LOC542438, Cysteine synthase in Zea mays

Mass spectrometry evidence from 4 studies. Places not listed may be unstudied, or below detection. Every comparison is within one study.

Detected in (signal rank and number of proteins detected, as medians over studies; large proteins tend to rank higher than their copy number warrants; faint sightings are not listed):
root | #120 of 1600 (2 studies, 51 to 200)
callus | #150 of 1400 (1 study)
leaf | #200 of 1700 (1 study)
embryo | #950 of 1700 (1 study)

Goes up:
callus induced from immature embryo (one month) vs immature embryo [callus induced in culture from immature zygotic embryos of maize Tuxpeño VS-535 vs immature zygotic embryos of maize Tuxpeño VS-535]: 7.5x (n=3)
callus induced from mature embryo (one month) vs mature embryo [callus induced in culture from mature zygotic embryos of maize Tuxpeño VS-535 vs mature zygotic embryos of maize Tuxpeño VS-535]: 2.5x (n=3)
mature embryo vs immature embryo [mature zygotic embryos of maize Tuxpeño VS-535 vs immature zygotic embryos of maize Tuxpeño VS-535]: 2.2x (n=3)